== Leiomodin-2 (Lmod2), Mus musculus ==

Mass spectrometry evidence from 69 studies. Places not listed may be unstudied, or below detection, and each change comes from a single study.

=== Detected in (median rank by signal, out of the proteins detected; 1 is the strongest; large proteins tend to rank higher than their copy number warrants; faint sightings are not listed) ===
• skeletal muscle fibers — no. 370 of 1500 (3 studies, 260 to 400)
• heart left ventricle — no. 660 of 4200 (5 studies, 400 to 3300)
• soleus muscle — no. 690 of 3300 (8 studies, middle half 530 to 820)
• right atrium — no. 940 of 5500 (2 studies, 790 to 1100)
• diaphragm — no. 1000 of 6100 (1 study)
• left ventricle — no. 910 of 4700 (6 studies, 470 to 2500)
• muscle-tendon junction — no. 810 of 3400 (1 study)
• left atrium — no. 1000 of 5300 (2 studies, 700 to 1400)
• right ventricle — no. 1000 of 4800 (4 studies, 880 to 1900)
• heart infarct border zone — no. 820 of 2900 (1 study)
• cardiac outflow tract — no. 1200 of 6200 (1 study)
• heart — no. 1000 of 3800 (28 studies, middle half 830 to 1200)
• cardiomyocytes — no. 760 of 1800 (3 studies, 550 to 1100)
• flexor digitorum brevis muscle — no. 870 of 1700 (1 study)
• muscle — no. 1700 of 3500 (1 study)
• extensor digitorum longus muscle — no. 1800 of 3400 (2 studies, 1100 to 2600)
• C2C12 myotubes — no. 2400 of 5300 (2 studies, 1900 to 2800)
• tendon — no. 2200 of 3600 (1 study)
• skeletal muscle — no. 2300 of 3800 (7 studies, 550 to 4800)
• quadriceps muscle — no. 2600 of 4700 (2 studies, 2500 to 2700)
• thoracic aorta — no. 4100 of 7900 (1 study)
• muscle stem cells — no. 4700 of 6900 (1 study)

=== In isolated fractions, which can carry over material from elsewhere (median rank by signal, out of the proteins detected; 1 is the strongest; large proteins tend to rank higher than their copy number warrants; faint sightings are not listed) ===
• heart left ventricle, soluble fraction — no. 1100 of 3800 (1 study)

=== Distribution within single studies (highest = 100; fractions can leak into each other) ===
• right atrium 100, left atrium 83, right ventricle 48, left ventricle 19
• heart 100, skeletal muscle 14

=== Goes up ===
• voluntary wheel running vs sedentary, male mice at ZT4 [biceps femoris muscle of young mice]: 2.5-fold (n=3)
• voluntary wheel running vs sedentary, female mice at ZT4 [biceps femoris muscle of young mice]: 2.1-fold (n=3)
• ERK inhibitor (24 h) vs DMSO [primary myoblasts isolated from mouse gastrocnemius muscle and expanded in culture]: 25-fold (n=3)
• homozygous R349P desmin knock-in vs wild type, type IIa fibers [laser-microdissected type IIa fibers of soleus and tibialis anterior muscle from mice]: 2.9-fold (n=3)

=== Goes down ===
• sorafenib vs DMSO [C2C12 mouse myotubes]: 3.9-fold (n=3)

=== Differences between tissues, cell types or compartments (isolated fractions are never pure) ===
• left atrium vs left ventricle [heart tissue of mice]: 4.3-fold higher (n=3)
• right atrium vs right ventricle [heart tissue of mice]: 2.1-fold higher (n=3)
• type IIb vs type I fibers [myosin-heavy-chain-immunolabeled, laser-microdissected skeletal muscle fibers from soleus and tibialis anterior of wild-type mice]: 20-fold lower (n=15)
• type IIx vs type I fibers [myosin-heavy-chain-immunolabeled, laser-microdissected skeletal muscle fibers from soleus and tibialis anterior of wild-type mice]: 22-fold lower (n=13)
• tendon vs central muscle [soleus muscle of mice, dissected into parts]: 4.4-fold lower (n=4)
• tendon vs muscle-tendon junction [soleus muscle of mice, dissected into parts]: 3.9-fold lower (n=4)

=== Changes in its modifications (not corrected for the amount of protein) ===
• S193 phosphorylation (Q3UHZ5): compound 258 (30 min) vs vehicle (30 min) [muscle bundles of mice]: 1.6-fold lower (n=5)
• S403 and/or S406 phosphorylation (Q3UHZ5): ERRα knockout vs wild type [hearts of 15-week-old male FVB mice]: quantified only in ERRα KO (n=5)
• S407 phosphorylation (Q3UHZ5): ERRα knockout vs wild type [hearts of 15-week-old male FVB mice]: quantified only in ERRα KO (n=5)